**Proteasome subunit alpha type (JEQ12_007924), Ovis aries**

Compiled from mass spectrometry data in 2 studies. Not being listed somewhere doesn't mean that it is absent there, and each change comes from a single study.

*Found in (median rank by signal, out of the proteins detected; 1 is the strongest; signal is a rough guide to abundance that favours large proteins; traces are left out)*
liver	no. 600 of 4800 (1 study)

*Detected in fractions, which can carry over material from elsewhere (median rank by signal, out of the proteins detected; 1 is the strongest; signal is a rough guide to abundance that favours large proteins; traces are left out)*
amniotic epithelial cells, microvesicle-depleted culture medium	no. 210 of 2100 (1 study)
amniotic epithelial cells, culture medium	no. 370 of 2400 (1 study)